Title: CA11 (Carbonic anhydrase-related protein 11), Homo sapiens

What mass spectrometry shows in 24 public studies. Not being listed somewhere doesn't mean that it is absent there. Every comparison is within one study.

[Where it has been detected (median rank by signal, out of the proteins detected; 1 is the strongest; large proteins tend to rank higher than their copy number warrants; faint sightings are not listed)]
- aqueous humor | no. 590 of 1500 (2 studies, 490 to 680)
- cerebrospinal fluid | no. 630 of 1100 (9 studies, middle half 560 to 690)
- cerebral cortex | no. 3200 of 6100 (2 studies, 3100 to 3300)
- iPSC-derived neurons | no. 3700 of 7600 (2 studies, 3200 to 4100)
- temporal cortex | no. 3200 of 5300 (1 study)
- prefrontal cortex | no. 4200 of 8500 (1 study)
- perirhinal cortex | no. 3200 of 4900 (1 study)
- CA1 region of hippocampus | no. 3500 of 5300 (1 study)
- brain | no. 4400 of 6300 (1 study)

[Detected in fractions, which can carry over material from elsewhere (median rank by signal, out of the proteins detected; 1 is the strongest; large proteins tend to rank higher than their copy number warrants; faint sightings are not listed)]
- MIA PaCa-2 cells, culture medium | no. 220 of 1100 (1 study)
- cerebrospinal fluid, extracellular vesicles | no. 260 of 1300 (1 study)

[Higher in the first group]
- iPSC 201B7 vs parental dermal fibroblasts — human induced pluripotent stem cells 201B7 vs human dermal fibroblasts HDF1388 in culture — quantified only in iPSC (n=3)

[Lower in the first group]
- day 17 of differentiation vs day 0 — human induced pluripotent stem cells differentiated into keratinocytes in culture — 4.2-fold (n=5)
- TGF-β1 (48 h) vs untreated — culture medium of human kidney PDGFRβ+ mesenchymal cells — 1.6-fold (n=3)
- JWJ-01-306 (5 days) vs DMSO — human pancreatic ductal adenocarcinoma cells — 1.8-fold (n=3)

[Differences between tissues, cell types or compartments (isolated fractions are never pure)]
- extracellular vesicles vs input CSF — Homo sapiens cerebrospinal fluid — 8.4-fold higher (n=2, technical repeats)